## A0A287GTZ8 (Uncharacterized protein), Hordeum vulgare

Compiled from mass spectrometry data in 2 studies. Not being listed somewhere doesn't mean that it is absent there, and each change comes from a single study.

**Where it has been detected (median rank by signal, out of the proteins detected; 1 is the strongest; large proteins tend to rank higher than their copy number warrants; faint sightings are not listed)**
* root tip; rank 680 of 3900 (1 study)
* root; rank 500 of 1900 (1 study)
* shoot; rank 490 of 1800 (1 study)

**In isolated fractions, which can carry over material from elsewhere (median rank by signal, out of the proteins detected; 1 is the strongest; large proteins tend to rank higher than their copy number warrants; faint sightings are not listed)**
* root tip, chromosomes; rank 430 of 3400 (1 study)
* root tip, chromosome-depleted fraction; rank 610 of 4200 (1 study)